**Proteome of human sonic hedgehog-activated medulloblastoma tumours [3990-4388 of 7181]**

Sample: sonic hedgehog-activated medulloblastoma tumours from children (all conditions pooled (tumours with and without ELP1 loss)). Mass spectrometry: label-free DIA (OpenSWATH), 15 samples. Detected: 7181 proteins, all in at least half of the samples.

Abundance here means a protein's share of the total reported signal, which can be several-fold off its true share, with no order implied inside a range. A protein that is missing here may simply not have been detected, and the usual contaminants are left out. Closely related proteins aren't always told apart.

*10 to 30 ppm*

| gene | protein |
| --- | --- |
| ARHGEF12 | Rho guanine nucleotide exchange factor 12 |
| BAG4 | BAG family molecular chaperone regulator 4 |
| CDC42BPA | Serine/threonine-protein kinase MRCK alpha |
| DAAM1 | Disheveled-associated activator of morphogenesis 1 |
| DHTKD1 | 2-oxoadipate dehydrogenase complex component E1 |
| DOCK11 | Dedicator of cytokinesis protein 11 |
| EFNB1 | Ephrin-B1 |
| EXD2 | Exonuclease 3'-5' domain-containing protein 2 |
| ISG15 | Ubiquitin-like protein ISG15 |
| JAM3 | Junctional adhesion molecule C |
| KAT2B | Histone acetyltransferase KAT2B |
| LTBP2 | Latent-transforming growth factor beta-binding protein 2 |
| LYAR | Cell growth-regulating nucleolar protein |
| MED20 | Mediator of RNA polymerase II transcription subunit 20 |
| MMTAG2 | Multiple myeloma tumor-associated protein 2 |
| MPHOSPH8 | M-phase phosphoprotein 8 |
| MRPL17 | Large ribosomal subunit protein bL17m |
| MRPL43 | Large ribosomal subunit protein mL43 |
| MRPL58 | Large ribosomal subunit protein mL62 |
| MTMR1 | Phosphatidylinositol-3-phosphate phosphatase MTMR1 |
| MTPAP | Poly(A) RNA polymerase, mitochondrial |
| MYCBP2 | E3 ubiquitin-protein ligase MYCBP2 |
| NEFM | Neurofilament medium polypeptide |
| OSBPL9 | Oxysterol-binding protein-related protein 9 |
| PARS2 | Probable proline--tRNA ligase, mitochondrial |
| PIGK | GPI-anchor transamidase |
| POLG | DNA polymerase subunit gamma-1 |
| PPFIBP1 | Liprin-beta-1 |
| PTPRF | Receptor-type tyrosine-protein phosphatase F |
| RALBP1 | RalA-binding protein 1 |
| RNF213 | E3 ubiquitin-protein ligase RNF213 |
| RRS1 | Ribosome biogenesis regulatory protein homolog |
| S100A13 | Protein S100-A13 |
| SLC44A2 | Choline transporter-like protein 2 |
| SMPD3 | Sphingomyelin phosphodiesterase 3 |
| TIMM10 | Mitochondrial import inner membrane translocase subunit Tim10 |
| TMEM205 | Transmembrane protein 205 |
| TMEM65 | Transmembrane protein 65 |
| TOMM7 | Mitochondrial import receptor subunit TOM7 homolog |
| TSC22D1 | TSC22 domain family protein 1 |
| VEZF1 | Vascular endothelial zinc finger 1 |
| VKORC1L1 | Vitamin K epoxide reductase complex subunit 1-like protein 1 |
| WAC | WW domain-containing adapter protein with coiled-coil |
| WASF1 | Actin-binding protein WASF1 |
| WASF3 | Actin-binding protein WASF3 |
| YEATS4 | YEATS domain-containing protein 4 |
| ZNF148 | Zinc finger protein 148 |

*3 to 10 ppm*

| gene | description |
| --- | --- |
| A8MVJ9 | Putative histone PARylation factor 1-like |
| ABCB7 | Iron-sulfur clusters transporter ABCB7, mitochondrial |
| ACAP2 | Arf-GAP with coiled-coil, ANK repeat and PH domain-containing protein 2 |
| ACSS2 | Acetyl-coenzyme A synthetase, cytoplasmic |
| AFAP1 | Actin filament-associated protein 1 |
| AGPAT4 | 1-acyl-sn-glycerol-3-phosphate acyltransferase delta |
| AK5 | Adenylate kinase isoenzyme 5 |
| AKT3 | RAC-gamma serine/threonine-protein kinase |
| ALDH1L1 | Cytosolic 10-formyltetrahydrofolate dehydrogenase |
| ALG11 | GDP-Man:Man(3)GlcNAc(2)-PP-Dol alpha-1,2-mannosyltransferase |
| ALG2 | Alpha-1,3/1,6-mannosyltransferase ALG2 |
| ALG5 | Dolichyl-phosphate beta-glucosyltransferase |
| ALS2 | Alsin |
| ANKRD28 | Serine/threonine-protein phosphatase 6 regulatory ankyrin repeat subunit A |
| APAF1 | Apoptotic protease-activating factor 1 |
| APOC1 | Apolipoprotein C-I |
| APOOL | MICOS complex subunit MIC27 |
| ARMH3 | Armadillo-like helical domain-containing protein 3 |
| ATP8A1 | Phospholipid-transporting ATPase IA |
| AVL9 | Late secretory pathway protein AVL9 homolog |
| BCHE | Cholinesterase |
| BMS1 | Ribosome biogenesis protein BMS1 homolog |
| BRAP | BRCA1-associated protein |
| BRSK1 | Serine/threonine-protein kinase BRSK1 |
| BUD13 | BUD13 homolog |
| C17orf75 | Protein Njmu-R1 |
| C19orf25 | UPF0449 protein C19orf25 |
| C1R | Complement C1r subcomponent |
| C8B | Complement component C8 beta chain |
| C8G | Complement component C8 gamma chain |
| CAAP1 | Caspase activity and apoptosis inhibitor 1 |
| CAB39L | Calcium-binding protein 39-like |
| CACTIN | Splicing factor Cactin |
| CAMSAP2 | Calmodulin-regulated spectrin-associated protein 2 |
| CASP1 | Caspase-1 |
| CBFA2T2 | Protein CBFA2T2 |
| CBLL1 | E3 ubiquitin-protein ligase Hakai |
| CBS | Cystathionine beta-synthase |
| CCDC43 | Coiled-coil domain-containing protein 43 |
| CCDC88C | Protein Daple |
| CCNK | Cyclin-K |
| CD63 | CD63 antigen |
| CD99 | CD99 antigen |
| CDC23 | Cell division cycle protein 23 homolog |
| CECR2 | Chromatin remodeling regulator CECR2 |
| CENPB | Major centromere autoantigen B |
| CEP250 | Centrosome-associated protein CEP250 |
| CEPT1 | Choline/ethanolaminephosphotransferase 1 |
| CHCHD4 | Mitochondrial intermembrane space import and assembly protein 40 |
| CHD1L | Chromodomain-helicase-DNA-binding protein 1-like |
| CHEK2 | Serine/threonine-protein kinase Chk2 |
| CHGB | Secretogranin-1 |
| CHMP2A | Charged multivesicular body protein 2a |
| CHMP6 | Charged multivesicular body protein 6 |
| CLCC1 | Chloride channel CLIC-like protein 1 |
| CLYBL | Citramalyl-CoA lyase, mitochondrial |
| CNTNAP1 | Contactin-associated protein 1 |
| COA3 | Cytochrome c oxidase assembly factor 3 homolog, mitochondrial |
| COG6 | Conserved oligomeric Golgi complex subunit 6 |
| COIL | Coilin |
| COL21A1 | Collagen alpha-1(XXI) chain |
| COQ3 | Ubiquinone biosynthesis O-methyltransferase, mitochondrial |
| CREBBP | CREB-binding protein |
| CSNK2A1 | Casein kinase II subunit alpha |
| CTDSPL2 | CTD small phosphatase-like protein 2 |
| CTIF | CBP80/20-dependent translation initiation factor |
| CYBRD1 | Plasma membrane ascorbate-dependent reductase CYBRD1 |
| CYP27A1 | Sterol 26-hydroxylase, mitochondrial |
| CYP7B1 | Cytochrome P450 7B1 |
| DAXX | Death domain-associated protein 6 |
| DCUN1D5 | DCN1-like protein 5 |
| DDHD2 | Triacylglycerol hydrolase DDHD2 |
| DDX19A | ATP-dependent RNA helicase DDX19A |
| DDX59 | Probable ATP-dependent RNA helicase DDX59 |
| DGUOK | Deoxyguanosine kinase, mitochondrial |
| DHCR7 | 7-dehydrocholesterol reductase |
| DHRS1 | Dehydrogenase/reductase SDR family member 1 |
| DLG4 | Disks large homolog 4 |
| DNAAF10 | Dynein axonemal assembly factor 10 |
| DNAH9 | Dynein axonemal heavy chain 9 |
| DNAJC19 | Mitochondrial import inner membrane translocase subunit TIM14 |
| DOCK6 | Dedicator of cytokinesis protein 6 |
| DPH2 | 2-(3-amino-3-carboxypropyl)histidine synthase subunit 2 |
| DPY19L3 | Protein C-mannosyl-transferase DPY19L3 |
| DSP | Desmoplakin |
| DVL2 | Segment polarity protein dishevelled homolog DVL-2 |
| EGFR | Epidermal growth factor receptor |
| EGLN1 | Egl nine homolog 1 |
| EIF4ENIF1 | Eukaryotic translation initiation factor 4E transporter |
| ELP2 | Elongator complex protein 2 |
| EMC7 | Endoplasmic reticulum membrane protein complex subunit 7 |
| EMC8 | ER membrane protein complex subunit 8 |
| EML3 | Echinoderm microtubule-associated protein-like 3 |
| EP300 | Histone acetyltransferase p300 |
| ERLEC1 | Endoplasmic reticulum lectin 1 |
| EVPL | Envoplakin |
| FAM118B | Protein FAM118B |
| FAM50B | Protein FAM50B |
| FBXL18 | F-box/LRR-repeat protein 18 |
| FBXO2 | F-box only protein 2 |
| FHIT | Bis(5'-adenosyl)-triphosphatase |
| FOCAD | Focadhesin |
| FUCA1 | Tissue alpha-L-fucosidase |
| FUNDC2 | FUN14 domain-containing protein 2 |
| GALNS | N-acetylgalactosamine-6-sulfatase |
| GALNT1 | Polypeptide N-acetylgalactosaminyltransferase 1 |
| GCC2 | GRIP and coiled-coil domain-containing protein 2 |
| GCFC2 | Intron Large complex component GCFC2 |
| GINS1 | DNA replication complex GINS protein PSF1 |
| GINS3 | DNA replication complex GINS protein PSF3 |
| GINS4 | DNA replication complex GINS protein SLD5 |
| GMEB1 | Glucocorticoid modulatory element-binding protein 1 |
| GMIP | GEM-interacting protein |
| GMPR | GMP reductase 1 |
| GNG3 | Guanine nucleotide-binding protein G(I)/G(S)/G(O) subunit gamma-3 |
| GNPAT | Dihydroxyacetone phosphate acyltransferase |
| GPD1L | Glycerol-3-phosphate dehydrogenase 1-like protein |
| GSTA4 | Glutathione S-transferase A4 |
| GTF2A2 | Transcription initiation factor IIA subunit 2 |
| GTF2H1 | General transcription factor IIH subunit 1 |
| H1-2 | Histone H1.2 |
| HCLS1 | Hematopoietic lineage cell-specific protein |
| HDAC4 | Histone deacetylase 4 |
| HDAC8 | Histone deacetylase 8 |
| HERC1 | Probable E3 ubiquitin-protein ligase HERC1 |
| HLA-DPA1 | HLA class II histocompatibility antigen, DP alpha 1 chain |
| HLA-DPB1 | HLA class II histocompatibility antigen, DP beta 1 chain |
| HLTF | Helicase-like transcription factor |
| HMG20B | SWI/SNF-related matrix-associated actin-dependent regulator of chromatin subfamily E member 1-related |
| HNMT | Histamine N-methyltransferase |
| HS2ST1 | Heparan sulfate 2-O-sulfotransferase 1 |
| IFI30 | Gamma-interferon-inducible lysosomal thiol reductase |
| IKBIP | Inhibitor of nuclear factor kappa-B kinase-interacting protein |
| ING1 | Inhibitor of growth protein 1 |
| INSM2 | Insulinoma-associated protein 2 |
| INTS5 | Integrator complex subunit 5 |
| IPO8 | Importin-8 |
| ITGA7 | Integrin alpha-7 |
| ITGB2 | Integrin beta-2 |
| IVNS1ABP | Influenza virus NS1A-binding protein |
| JAGN1 | Protein jagunal homolog 1 |
| KATNA1 | Katanin p60 ATPase-containing subunit A1 |
| KCTD15 | BTB/POZ domain-containing protein KCTD15 |
| KIAA2013 | Uncharacterized protein KIAA2013 |
| KIFAP3 | Kinesin-associated protein 3 |
| KLHL22 | Kelch-like protein 22 |
| KLKB1 | Plasma kallikrein |
| KPTN | KICSTOR complex protein kaptin |
| KRI1 | Protein KRI1 homolog |
| KSR1 | Kinase suppressor of Ras 1 |
| LAGE3 | EKC/KEOPS complex subunit LAGE3 |
| LEMD3 | Inner nuclear membrane protein Man1 |
| LEO1 | RNA polymerase-associated protein LEO1 |
| LMCD1 | LIM and cysteine-rich domains protein 1 |
| LPGAT1 | Acyl-CoA:lysophosphatidylglycerol acyltransferase 1 |
| LRRC41 | Leucine-rich repeat-containing protein 41 |
| LRSAM1 | E3 ubiquitin-protein ligase LRSAM1 |
| LSG1 | Large subunit GTPase 1 homolog |
| LSM1 | U6 snRNA-associated Sm-like protein LSm1 |
| LTF | Lactotransferrin |
| LYRM7 | Complex III assembly factor LYRM7 |
| MAIP1 | m-AAA protease-interacting protein 1, mitochondrial |
| MAPK10 | Mitogen-activated protein kinase 10 |
| MAPK7 | Mitogen-activated protein kinase 7 |
| MAPK8 | Mitogen-activated protein kinase 8 |
| MARK3 | MAP/microtubule affinity-regulating kinase 3 |
| MCM3AP | Germinal-center associated nuclear protein |
| MICAL3 | [F-actin]-monooxygenase MICAL3 |
| MINDY3 | Ubiquitin carboxyl-terminal hydrolase MINDY-3 |
| MIOS | GATOR2 complex protein MIOS |
| MLST8 | Target of rapamycin complex subunit LST8 |
| MMAA | Methylmalonic aciduria type A protein, mitochondrial |
| MPDZ | Multiple PDZ domain protein |
| MPV17 | Mitochondrial inner membrane protein Mpv17 |
| MRPL3 | Large ribosomal subunit protein uL3m |
| MRPS30 | Large ribosomal subunit protein mL65 |
| MRPS9 | Small ribosomal subunit protein uS9m |
| MSRA | Mitochondrial peptide methionine sulfoxide reductase |
| MT-ND5 | NADH-ubiquinone oxidoreductase chain 5 |
| MTIF2 | Translation initiation factor IF-2, mitochondrial |
| MTMR2 | Phosphatidylinositol-3,5-bisphosphate 3-phosphatase MTMR2 |
| MTMR6 | Phosphatidylinositol-3,5-bisphosphate 3-phosphatase MTMR6 |
| MTMR9 | Myotubularin-related protein 9 |
| MX1 | Interferon-induced GTP-binding protein Mx1 |
| NACC1 | Nucleus accumbens-associated protein 1 |
| NAP1L5 | Nucleosome assembly protein 1-like 5 |
| NCAPG2 | Condensin-2 complex subunit G2 |
| NEB | Nebulin |
| NEDD1 | Protein NEDD1 |
| NEGR1 | Neuronal growth regulator 1 |
| NEIL2 | Endonuclease 8-like 2 |
| NFATC2 | Nuclear factor of activated T-cells, cytoplasmic 2 |
| NFYA | Nuclear transcription factor Y subunit alpha |
| NIFK | MKI67 FHA domain-interacting nucleolar phosphoprotein |
| NKRF | NF-kappa-B-repressing factor |
| NLE1 | Notchless protein homolog 1 |
| NMT2 | Glycylpeptide N-tetradecanoyltransferase 2 |
| NUDT19 | Acyl-coenzyme A diphosphatase NUDT19 |
| NVL | Nuclear valosin-containing protein-like |
| ODR4 | Protein odr-4 homolog |
| ORC4 | Origin recognition complex subunit 4 |
| OTUD6B | Deubiquitinase OTUD6B |
| OTULIN | Ubiquitin thioesterase otulin |
| OVCA2 | Esterase OVCA2 |
| PAAF1 | Proteasomal ATPase-associated factor 1 |
| PANX1 | Pannexin-1 |
| PATL1 | Protein PAT1 homolog 1 |
| PAXIP1 | PAX-interacting protein 1 |
| PBK | Lymphokine-activated killer T-cell-originated protein kinase |
| PBLD | Phenazine biosynthesis-like domain-containing protein |
| PDK1 | [Pyruvate dehydrogenase (acetyl-transferring)] kinase isozyme 1, mitochondrial |
| PECAM1 | Platelet endothelial cell adhesion molecule |
| PHLDB1 | Pleckstrin homology-like domain family B member 1 |
| PIP4K2C | Phosphatidylinositol 5-phosphate 4-kinase type-2 gamma |
| PKN1 | Serine/threonine-protein kinase N1 |
| PLCH1 | 1-phosphatidylinositol 4,5-bisphosphate phosphodiesterase eta-1 |
| PLCH2 | 1-phosphatidylinositol 4,5-bisphosphate phosphodiesterase eta-2 |
| PLEK | Pleckstrin |
| PLEKHA5 | Pleckstrin homology domain-containing family A member 5 |
| PLEKHA6 | Pleckstrin homology domain-containing family A member 6 |
| PLIN2 | Perilipin-2 |
| PNPLA8 | Calcium-independent phospholipase A2-gamma |
| POGK | Pogo transposable element with KRAB domain |
| POLR1A | DNA-directed RNA polymerase I subunit RPA1 |
| POLR1G | DNA-directed RNA polymerase I subunit RPA34 |
| POSTN | Periostin |
| PPP1R12B | Protein phosphatase 1 regulatory subunit 12B |
| PPP1R2 | Protein phosphatase inhibitor 2 |
| PPP2R5B | Serine/threonine-protein phosphatase 2A 56 kDa regulatory subunit beta isoform |
| PRKAA2 | 5'-AMP-activated protein kinase catalytic subunit alpha-2 |
| PRKACG | cAMP-dependent protein kinase catalytic subunit gamma |
| PSMG1 | Proteasome assembly chaperone 1 |
| PTBP3 | Polypyrimidine tract-binding protein 3 |
| PTN | Pleiotrophin |
| PTPRC | Receptor-type tyrosine-protein phosphatase C |
| PURG | Purine-rich element-binding protein gamma |
| PYURF | Protein preY, mitochondrial |
| QRSL1 | Glutamyl-tRNA(Gln) amidotransferase subunit A, mitochondrial |
| RAB32 | Ras-related protein Rab-32 |
| RAB4A | Ras-related protein Rab-4A |
| RAB9A | Ras-related protein Rab-9A |
| RABEPK | Rab9 effector protein with kelch motifs |
| RABL2B | Rab-like protein 2B |
| RAF1 | RAF proto-oncogene serine/threonine-protein kinase |
| RALB | Ras-related protein Ral-B |
| RAPGEF2 | Rap guanine nucleotide exchange factor 2 |
| RAPH1 | Ras-associated and pleckstrin homology domains-containing protein 1 |
| RBBP6 | E3 ubiquitin-protein ligase RBBP6 |
| RBM7 | RNA-binding protein 7 |
| RBX1 | E3 ubiquitin-protein ligase RBX1 |
| RDH13 | Retinol dehydrogenase 13 |
| RERE | Arginine-glutamic acid dipeptide repeats protein |
| RETREG2 | Reticulophagy regulator 2 |
| RGS10 | Regulator of G-protein signaling 10 |
| RIGI | Antiviral innate immune response receptor RIG-I |
| RMND1 | Required for meiotic nuclear division protein 1 homolog |
| RNGTT | mRNA-capping enzyme |
| ROBO1 | Roundabout homolog 1 |
| ROBO2 | Roundabout homolog 2 |
| ROCK1 | Rho-associated protein kinase 1 |
| RP2 | Protein XRP2 |
| RPL15 | Large ribosomal subunit protein eL15 |
| RPL28 | Large ribosomal subunit protein eL28 |
| RPL29 | Large ribosomal subunit protein eL29 |
| RPL36A | Large ribosomal subunit protein eL42 |
| RRAGB | Ras-related GTP-binding protein B |
| RRAGC | Ras-related GTP-binding protein C |
| RSBN1 | Lysine-specific demethylase 9 |
| RSBN1L | Lysine-specific demethylase RSBN1L |
| RTF2 | Replication termination factor 2 |
| SAA4 | Serum amyloid A-4 protein |
| SAAL1 | Protein SAAL1 |
| SACS | Sacsin |
| SDF2 | Stromal cell-derived factor 2 |
| SDHC | Succinate dehydrogenase cytochrome b560 subunit, mitochondrial |
| SEC62 | Translocation protein SEC62 |
| SEMA6A | Semaphorin-6A |
| SEZ6L2 | Seizure 6-like protein 2 |
| SH3KBP1 | SH3 domain-containing kinase-binding protein 1 |
| SIGMAR1 | Sigma non-opioid intracellular receptor 1 |
| SLAIN2 | SLAIN motif-containing protein 2 |
| SLC1A4 | Neutral amino acid transporter A |
| SLC25A20 | Mitochondrial carnitine/acylcarnitine carrier protein |
| SLC27A1 | Long-chain fatty acid transport protein 1 |
| SLC29A1 | Equilibrative nucleoside transporter 1 |
| SLC39A10 | Zinc transporter ZIP10 |
| SMAD1 | Mothers against decapentaplegic homolog 1 |
| SMARCD3 | SWI/SNF-related matrix-associated actin-dependent regulator of chromatin subfamily D member 3 |
| SMC5 | Structural maintenance of chromosomes protein 5 |
| SNX30 | Sorting nexin-30 |
| SOWAHC | Ankyrin repeat domain-containing protein SOWAHC |
| SPG7 | Mitochondrial inner membrane m-AAA protease component paraplegin |
| SPNS1 | Protein spinster homolog 1 |
| SPRYD4 | SPRY domain-containing protein 4 |
| SPTLC2 | Serine palmitoyltransferase 2 |
| SRBD1 | S1 RNA-binding domain-containing protein 1 |
| SRP19 | Signal recognition particle 19 kDa protein |
| SSBP3 | Single-stranded DNA-binding protein 3 |
| STK4 | Serine/threonine-protein kinase 4 |
| SUPT4H1 | Transcription elongation factor SPT4 |
| SUSD2 | Sushi domain-containing protein 2 |
| SYAP1 | Synapse-associated protein 1 |
| SYNJ2BP | Synaptojanin-2-binding protein |
| SYT7 | Synaptotagmin-7 |
| TAF5 | Transcription initiation factor TFIID subunit 5 |
| TAF7 | Transcription initiation factor TFIID subunit 7 |
| TAOK1 | Serine/threonine-protein kinase TAO1 |
| TBC1D4 | TBC1 domain family member 4 |
| TCEAL4 | Transcription elongation factor A protein-like 4 |
| TCF3 | Transcription factor E2-alpha |
| TCF4 | Transcription factor 4 |
| TGFBRAP1 | Transforming growth factor-beta receptor-associated protein 1 |
| TLE2 | Transducin-like enhancer protein 2 |
| TMCO1 | Calcium load-activated calcium channel |
| TMEM128 | Transmembrane protein 128 |
| TMEM214 | Transmembrane protein 214 |
| TMEM68 | DGAT1/2-independent enzyme synthesizing storage lipids |
| TMEM87A | Transmembrane protein 87A |
| TONSL | Tonsoku-like protein |
| TPRKB | EKC/KEOPS complex subunit TPRKB |
| TRAF6 | TNF receptor-associated factor 6 |
| TRAPPC1 | Trafficking protein particle complex subunit 1 |
| TRIM46 | Tripartite motif-containing protein 46 |
| TRMT61A | tRNA (adenine(58)-N(1))-methyltransferase catalytic subunit TRMT61A |
| TSEN34 | tRNA-splicing endonuclease subunit Sen34 |
| TTC9C | Tetratricopeptide repeat protein 9C |
| UBAC2 | Ubiquitin-associated domain-containing protein 2 |
| UFC1 | Ubiquitin-fold modifier-conjugating enzyme 1 |
| UGGT2 | UDP-glucose:glycoprotein glucosyltransferase 2 |
| UNC13B | Protein unc-13 homolog B |
| URI1 | Unconventional prefoldin RPB5 interactor 1 |
| UTP15 | U3 small nucleolar RNA-associated protein 15 homolog |
| UTP20 | Small subunit processome component 20 homolog |
| UTP4 | U3 small nucleolar RNA-associated protein 4 homolog |
| VAV2 | Guanine nucleotide exchange factor VAV2 |
| VPS72 | Vacuolar protein sorting-associated protein 72 homolog |
| WASHC3 | WASH complex subunit 3 |
| WDR6 | tRNA (34-2'-O)-methyltransferase regulator WDR6 |
| XKR7 | XK-related protein 7 |
| XRN1 | 5'-3' exoribonuclease 1 |
| YIF1B | Protein YIF1B |
| YTHDF1 | YTH domain-containing family protein 1 |
| ZBTB20 | Zinc finger and BTB domain-containing protein 20 |
| ZC3H7A | Zinc finger CCCH domain-containing protein 7A |
| ZC4H2 | Zinc finger C4H2 domain-containing protein |
| ZEB2 | Zinc finger E-box-binding homeobox 2 |
| ZFP91 | E3 ubiquitin-protein ligase ZFP91 |
| ZFYVE16 | Zinc finger FYVE domain-containing protein 16 |
| ZNF24 | Zinc finger protein 24 |
| ZNF346 | Zinc finger protein 346 |
| ZNF384 | Zinc finger protein 384 |
| ZNF536 | Zinc finger protein 536 |